# Probable aldehyde dehydrogenase (PA4899) in Pseudomonas aeruginosa

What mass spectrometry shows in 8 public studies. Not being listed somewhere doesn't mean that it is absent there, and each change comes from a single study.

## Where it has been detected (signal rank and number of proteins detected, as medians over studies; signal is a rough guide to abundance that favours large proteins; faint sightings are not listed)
cultured cells (Pseudomonas aeruginosa with Pseudomonas phage phiKZ)  rank 390 of 3300 (1 study)
cultured cells  rank 1400 of 3300 (7 studies, 410 to 2500)
cultured cells (Pseudomonas aeruginosa with Pseudomonas phage WCHPA-P1)  rank 1900 of 3400 (1 study)

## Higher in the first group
oxaborole-resistant mutant 5 vs wild type [Pseudomonas aeruginosa cultured in LB medium to early stationary phase]: 1.6× (n=4)
oxaborole-resistant mutant 7 vs wild type [Pseudomonas aeruginosa cultured in LB medium to early stationary phase]: 1.7× (n=4)

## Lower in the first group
carbenicillin (4 h) vs untreated 4 h control [Pseudomonas aeruginosa clinical isolate LESB58 grown in cation-adjusted Mueller-Hinton broth]: 1.8× (n=4)